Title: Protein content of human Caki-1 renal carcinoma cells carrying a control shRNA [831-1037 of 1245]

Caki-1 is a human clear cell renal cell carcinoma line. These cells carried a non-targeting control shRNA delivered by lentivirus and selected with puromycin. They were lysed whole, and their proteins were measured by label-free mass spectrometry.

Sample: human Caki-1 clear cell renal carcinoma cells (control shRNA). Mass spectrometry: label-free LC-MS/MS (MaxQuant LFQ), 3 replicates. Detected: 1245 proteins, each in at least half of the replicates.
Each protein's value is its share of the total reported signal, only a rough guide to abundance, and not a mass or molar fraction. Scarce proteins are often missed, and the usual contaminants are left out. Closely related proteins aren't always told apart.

symbol	accession	name	amount (%)	seen in
RDX	P35241	Radixin	0.017	3/3
TOMM70	O94826	Mitochondrial import receptor subunit TOM70	0.017	3/3
PHPT1	Q9NRX4	14 kDa phosphohistidine phosphatase	0.017	3/3
ECH1	Q13011	Delta(3,5)-Delta(2,4)-dienoyl-CoA isomerase, mitochondrial	0.017	3/3
CORO1B	Q9BR76	Coronin-1B	0.017	3/3
HADH	Q16836	Hydroxyacyl-coenzyme A dehydrogenase, mitochondrial	0.017	3/3
MAP4	P27816	Microtubule-associated protein 4	0.017	3/3
HSDL2	Q6YN16	Hydroxysteroid dehydrogenase-like protein 2	0.017	3/3
MTDH	Q86UE4	Protein LYRIC	0.017	3/3
LTA4H	P09960	Leukotriene A-4 hydrolase	0.017	3/3
SLIRP	Q9GZT3	SRA stem-loop-interacting RNA-binding protein, mitochondrial	0.017	3/3
DDX18	Q9NVP1	ATP-dependent RNA helicase DDX18	0.017	3/3
PFN2	P35080	Profilin-2	0.017	3/3
PSMD13	Q9UNM6	26S proteasome non-ATPase regulatory subunit 13	0.017	3/3
RSU1	Q15404	Ras suppressor protein 1	0.017	3/3
HP1BP3	Q5SSJ5	Heterochromatin protein 1-binding protein 3	0.017	3/3
SPCS2	Q15005	Signal peptidase complex subunit 2	0.017	3/3
FUBP3	Q96I24	Far upstream element-binding protein 3	0.017	3/3
NEDD8	Q15843	Ubiquitin-like protein NEDD8	0.017	3/3
SGTA	O43765	Small glutamine-rich tetratricopeptide repeat-containing protein alpha	0.017	3/3
CNN2	Q99439	Calponin-2	0.017	3/3
PFDN1	O60925	Prefoldin subunit 1	0.017	3/3
PFAS	O15067	Phosphoribosylformylglycinamidine synthase	0.017	3/3
CCDC47	Q96A33	PAT complex subunit CCDC47	0.017	3/3
PEA15	Q15121	Astrocytic phosphoprotein PEA-15	0.017	3/3
PABPC4	Q13310	Polyadenylate-binding protein 4	0.017	3/3
IGF2BP2	Q9Y6M1	Insulin-like growth factor 2 mRNA-binding protein 2	0.017	3/3
NARS1	O43776	Asparagine--tRNA ligase, cytoplasmic	0.017	3/3
HUWE1	Q7Z6Z7	E3 ubiquitin-protein ligase HUWE1	0.016	3/3
PFDN5	Q99471	Prefoldin subunit 5	0.016	3/3
TM9SF3	Q9HD45	Transmembrane 9 superfamily member 3	0.016	2/3
MAGOHB/MAGOH	Q96A72	Protein mago nashi homolog 2	0.016	3/3
EIF4G2	P78344	Eukaryotic translation initiation factor 4 gamma 2	0.016	3/3
SARNP	P82979	SAP domain-containing ribonucleoprotein	0.016	3/3
AIMP2	Q13155	Aminoacyl tRNA synthase complex-interacting multifunctional protein 2	0.016	3/3
VAPA	Q9P0L0	Vesicle-associated membrane protein-associated protein A	0.016	3/3
PPID	Q08752	Peptidyl-prolyl cis-trans isomerase D	0.016	3/3
ACSL1	P33121	Long-chain-fatty-acid--CoA ligase 1	0.016	3/3
HM13	Q8TCT9	Signal peptide peptidase	0.016	3/3
KPNA4	O00629	Importin subunit alpha-3	0.016	3/3
SRSF10	O75494	Serine/arginine-rich splicing factor 10	0.016	3/3
EIF3G	O75821	Eukaryotic translation initiation factor 3 subunit G	0.016	3/3
TMPO	P42167	Lamina-associated polypeptide 2, isoforms beta/gamma	0.016	3/3
ACP1	P24666	Low molecular weight phosphotyrosine protein phosphatase	0.016	3/3
JPT2	Q9H910	Jupiter microtubule associated homolog 2	0.016	3/3
BOLA2	Q9H3K6	BolA-like protein 2	0.016	3/3
DARS1	P14868	Aspartate--tRNA ligase, cytoplasmic	0.016	3/3
DDX46	Q7L014	Probable ATP-dependent RNA helicase DDX46	0.016	3/3
SNX2	O60749	Sorting nexin-2	0.016	3/3
SAE1	Q9UBE0	SUMO-activating enzyme subunit 1	0.016	3/3
DDX19A	Q9NUU7	ATP-dependent RNA helicase DDX19A	0.016	3/3
CHMP4B	Q9H444	Charged multivesicular body protein 4b	0.016	3/3
PXN	P49023	Paxillin	0.015	3/3
PGRMC1	O00264	Membrane-associated progesterone receptor component 1	0.015	3/3
TARDBP	Q13148	TAR DNA-binding protein 43	0.015	3/3
EIF3K	Q9UBQ5	Eukaryotic translation initiation factor 3 subunit K	0.015	3/3
CSRP1	P21291	Cysteine and glycine-rich protein 1	0.015	3/3
UCHL3	P15374	Ubiquitin carboxyl-terminal hydrolase isozyme L3	0.015	3/3
GSS	P48637	Glutathione synthetase	0.015	3/3
TOMM34	Q15785	Mitochondrial import receptor subunit TOM34	0.015	3/3
ACO2	Q99798	Aconitate hydratase, mitochondrial	0.015	3/3
VPS26A	O75436	Vacuolar protein sorting-associated protein 26A	0.015	3/3
RAB13	P51153	Ras-related protein Rab-13	0.015	3/3
ANXA3	P12429	Annexin A3	0.015	3/3
QDPR	P09417	Dihydropteridine reductase	0.015	3/3
EPHA2	P29317	Ephrin type-A receptor 2	0.015	3/3
HDAC2/HDAC1	Q92769	Histone deacetylase 2	0.015	3/3
MANF	P55145	Mesencephalic astrocyte-derived neurotrophic factor	0.015	3/3
SRI	P30626	Sorcin	0.015	3/3
APEX1	P27695	DNA repair nuclease/redox regulator APEX1	0.015	3/3
GDI1	P31150	Rab GDP dissociation inhibitor alpha	0.015	3/3
SNRPA	P09012	U1 small nuclear ribonucleoprotein A	0.015	3/3
STRAP	Q9Y3F4	Serine-threonine kinase receptor-associated protein	0.015	3/3
FARSB	Q9NSD9	Phenylalanine--tRNA ligase beta subunit	0.015	3/3
FLNB	O75369	Filamin-B	0.015	3/3
GNG12	Q9UBI6	Guanine nucleotide-binding protein G(I)/G(S)/G(O) subunit gamma-12	0.015	3/3
RAC2	P15153	Ras-related C3 botulinum toxin substrate 2	0.015	3/3
LARS1	Q9P2J5	Leucine--tRNA ligase, cytoplasmic	0.015	3/3
TRAP1	Q12931	Heat shock protein 75 kDa, mitochondrial	0.015	3/3
PPP2CA/PPP2CB	P67775	Serine/threonine-protein phosphatase 2A catalytic subunit alpha isoform	0.015	3/3
DHX15	O43143	ATP-dependent RNA helicase DHX15	0.015	3/3
SNX6	Q9UNH7	Sorting nexin-6	0.015	3/3
EFTUD2	Q15029	116 kDa U5 small nuclear ribonucleoprotein component	0.015	3/3
MCM7	P33993	DNA replication licensing factor MCM7	0.015	3/3
NUDCD1	Q96RS6	NudC domain-containing protein 1	0.014	3/3
HLA-B	P01889	HLA class I histocompatibility antigen, B alpha chain	0.014	3/3
PES1	O00541	Pescadillo homolog	0.014	3/3
PPT1	P50897	Palmitoyl-protein thioesterase 1	0.014	3/3
SEC61A2	F8W776	Cytochrome c oxidase assembly factor 6 homolog	0.014	3/3
PPP1R14B	Q96C90	Protein phosphatase 1 regulatory subunit 14B	0.014	3/3
CCAR2	Q8N163	Cell cycle and apoptosis regulator protein 2	0.014	3/3
S100A16	Q96FQ6	Protein S100-A16	0.014	3/3
BLVRB	P30043	Flavin reductase (NADPH)	0.014	3/3
CSNK2A3/CSNK2A1	Q8NEV1	Casein kinase II subunit alpha 3	0.014	3/3
EIF3C/EIF3CL	Q99613	Eukaryotic translation initiation factor 3 subunit C	0.014	3/3
UBE2V1	Q13404	Ubiquitin-conjugating enzyme E2 variant 1	0.014	2/3
NIFK	Q9BYG3	MKI67 FHA domain-interacting nucleolar phosphoprotein	0.014	3/3
FAM3C	Q92520	Protein FAM3C	0.014	3/3
PAPSS1	O43252	Bifunctional 3'-phosphoadenosine 5'-phosphosulfate synthase 1	0.014	3/3
VAMP8	Q9BV40	Vesicle-associated membrane protein 8	0.014	3/3
PFKM	P08237	ATP-dependent 6-phosphofructokinase, muscle type	0.014	3/3
GET3	O43681	ATPase GET3	0.014	3/3
COPS3	Q9UNS2	COP9 signalosome complex subunit 3	0.014	3/3
CYRIB	Q9NUQ9	CYFIP-related Rac1 interactor B	0.014	3/3
derp12	Q8TE01	dihydrolipoyl dehydrogenase	0.014	3/3
ANP32E	Q9BTT0	Acidic leucine-rich nuclear phosphoprotein 32 family member E	0.014	3/3
PSMB5	P28074	Proteasome subunit beta type-5	0.014	3/3
UCK2	Q9BZX2	Uridine-cytidine kinase 2	0.014	3/3
FAM114A1	Q8IWE2	Protein NOXP20	0.014	3/3
TPD52	P55327	Tumor protein D52	0.014	3/3
TOMM22	Q9NS69	Mitochondrial import receptor subunit TOM22 homolog	0.014	3/3
PYCR1	P32322	Pyrroline-5-carboxylate reductase 1, mitochondrial	0.014	3/3
AIFM1	O95831	Apoptosis-inducing factor 1, mitochondrial	0.014	3/3
KYNU	Q16719	Kynureninase	0.014	3/3
CAPN1	P07384	Calpain-1 catalytic subunit	0.014	3/3
FADD	Q13158	FAS-associated death domain protein	0.014	3/3
UBAP2L	Q14157	Ubiquitin-associated protein 2-like	0.014	3/3
REXO2	Q9Y3B8	Oligoribonuclease, mitochondrial	0.014	3/3
SNRNP70	P08621	U1 small nuclear ribonucleoprotein 70 kDa	0.013	3/3
UAP1	Q16222	UDP-N-acetylhexosamine pyrophosphorylase	0.013	3/3
PDCD6IP	Q8WUM4	Programmed cell death 6-interacting protein	0.013	3/3
DBNL	Q9UJU6	Drebrin-like protein	0.013	3/3
MCCC2	Q9HCC0	Methylcrotonoyl-CoA carboxylase beta chain, mitochondrial	0.013	3/3
TMEM43	Q9BTV4	Transmembrane protein 43	0.013	3/3
VAMP3	Q15836	Vesicle-associated membrane protein 3	0.013	3/3
FEN1	P39748	Flap endonuclease 1	0.013	3/3
TIGAR	Q9NQ88	Fructose-2,6-bisphosphatase TIGAR	0.013	3/3
TOR4A	Q9NXH8	Torsin-4A	0.013	3/3
GSN	P06396	Gelsolin	0.013	3/3
MCTS1/MCTS2	Q9ULC4	Malignant T-cell-amplified sequence 1	0.013	3/3
ARMC1	Q9NVT9	Armadillo repeat-containing protein 1	0.013	3/3
SNU13	P55769	NHP2-like protein 1	0.013	3/3
SF3B1	O75533	Splicing factor 3B subunit 1	0.013	3/3
PRMT1	Q99873	Protein arginine N-methyltransferase 1	0.013	3/3
DNM1L	O00429	Dynamin-1-like protein	0.013	3/3
ERLIN2/ERLIN1	O94905	Erlin-2	0.013	3/3
RCC2	Q9P258	Protein RCC2	0.013	3/3
SRPRB	Q9Y5M8	Signal recognition particle receptor subunit beta	0.013	3/3
NSFL1C	Q9UNZ2	NSFL1 cofactor p47	0.013	3/3
MAT2B	Q9NZL9	Methionine adenosyltransferase 2 subunit beta	0.013	3/3
DDX17	Q92841	Probable ATP-dependent RNA helicase DDX17	0.013	3/3
DEK	P35659	Protein DEK	0.013	3/3
ATAD3A	Q9NVI7	ATPase family AAA domain-containing protein 3A	0.013	3/3
NOP58	Q9Y2X3	Nucleolar protein 58	0.013	3/3
SSRP1	Q08945	FACT complex subunit SSRP1	0.013	3/3
SMC1A	Q14683	Structural maintenance of chromosomes protein 1A	0.013	3/3
ACOT9	Q9Y305	Acyl-coenzyme A thioesterase 9, mitochondrial	0.013	3/3
PEPD	P12955	Xaa-Pro dipeptidase	0.013	3/3
TFG	Q92734	Protein TFG	0.013	3/3
GBA	A0A0G2JNZ5	Glucosylceramidase	0.013	3/3
USO1	O60763	General vesicular transport factor p115	0.013	3/3
KIF5B	P33176	Kinesin-1 heavy chain	0.013	3/3
ETFB	P38117	Electron transfer flavoprotein subunit beta	0.012	3/3
SLC25A13	Q9UJS0	Electrogenic aspartate/glutamate antiporter SLC25A13, mitochondrial	0.012	3/3
IARS2	Q9NSE4	Isoleucine--tRNA ligase, mitochondrial	0.012	3/3
CHCHD3	Q9NX63	MICOS complex subunit MIC19	0.012	3/3
VARS1	P26640	Valine--tRNA ligase	0.012	3/3
HYPK	Q9NX55	Huntingtin-interacting protein K	0.012	3/3
BUB3	O43684	Mitotic checkpoint protein BUB3	0.012	3/3
ABCF2	Q9UG63	ATP-binding cassette sub-family F member 2	0.012	3/3
PSMD5	Q16401	26S proteasome non-ATPase regulatory subunit 5	0.012	3/3
HSPA4L	O95757	Heat shock 70 kDa protein 4L	0.012	3/3
CFL2	Q9Y281	Cofilin-2	0.012	3/3
RTCA	O00442	RNA 3'-terminal phosphate cyclase	0.012	3/3
KLC1	Q7RTP8	Kinesin light chain 1	0.012	3/3
SF3A3	Q12874	Splicing factor 3A subunit 3	0.012	3/3
EIF2A	Q9BY44	Eukaryotic translation initiation factor 2A	0.012	3/3
NOP2	P46087	28S rRNA (cytosine(4447)-C(5))-methyltransferase	0.012	3/3
CAD	P27708	Multifunctional protein CAD	0.012	3/3
SEC61B	P60468	Protein transport protein Sec61 subunit beta	0.012	3/3
TMOD3	Q9NYL9	Tropomodulin-3	0.012	3/3
SARS1	P49591	Serine--tRNA ligase, cytoplasmic	0.012	3/3
SERPINB6	P35237	Serpin B6	0.012	3/3
DIAPH1	O60610	Protein diaphanous homolog 1	0.012	3/3
RNPS1	Q15287	RNA-binding protein with serine-rich domain 1	0.012	3/3
UBA2	Q9UBT2	SUMO-activating enzyme subunit 2	0.012	3/3
CLNS1A	P54105	Methylosome subunit pICln	0.012	2/3
SRRM2	Q9UQ35	Serine/arginine repetitive matrix protein 2	0.012	3/3
RRS1	Q15050	Ribosome biogenesis regulatory protein homolog	0.012	2/3
LARP1	Q6PKG0	La-related protein 1	0.012	3/3
TMED9	Q9BVK6	Transmembrane emp24 domain-containing protein 9	0.012	3/3
DYNLL1/DYNLL2	P63167	Dynein light chain 1, cytoplasmic	0.012	3/3
NDRG1	Q92597	Protein NDRG1	0.012	3/3
RIDA	P52758	2-iminobutanoate/2-iminopropanoate deaminase	0.011	3/3
DBN1	Q16643	Drebrin	0.011	3/3
CPSF6	Q16630	Cleavage and polyadenylation specificity factor subunit 6	0.011	3/3
TMA7	Q9Y2S6	Translation machinery-associated protein 7	0.011	3/3
DCTN2	Q13561	Dynactin subunit 2	0.011	3/3
SRSF9	Q13242	Serine/arginine-rich splicing factor 9	0.011	3/3
RAE1	P78406	mRNA export factor RAE1	0.011	3/3
TOP1	P11387	DNA topoisomerase 1	0.011	3/3
STAT1	P42224	Signal transducer and activator of transcription 1-alpha/beta	0.011	3/3
KTN1	Q86UP2	Kinectin	0.011	3/3
LUC7L2/LUC7L	Q9Y383	Putative RNA-binding protein Luc7-like 2	0.011	3/3
SEC31A	O94979	Protein transport protein Sec31A	0.011	3/3
SCCPDH	Q8NBX0	Saccharopine dehydrogenase-like oxidoreductase	0.011	3/3
THRAP3	Q9Y2W1	Thyroid hormone receptor-associated protein 3	0.011	3/3
NOL6	Q9H6R4	Nucleolar protein 6	0.011	2/3
RAB21	Q9UL25	Ras-related protein Rab-21	0.011	3/3
PRPF40A	O75400	Pre-mRNA-processing factor 40 homolog A	0.011	3/3
TFAM	Q00059	Transcription factor A, mitochondrial	0.011	3/3
STT3A	P46977	Dolichyl-diphosphooligosaccharide--protein glycosyltransferase subunit STT3A	0.011	3/3
ATP6V1B2	P21281	V-type proton ATPase subunit B, brain isoform	0.011	3/3
NAA15	Q9BXJ9	N-alpha-acetyltransferase 15, NatA auxiliary subunit	0.011	3/3
FUBP1	Q96AE4	Far upstream element-binding protein 1	0.011	3/3
GRN	P28799	Progranulin	0.011	3/3
FTSJ3	Q8IY81	pre-rRNA 2'-O-ribose RNA methyltransferase FTSJ3	0.011	3/3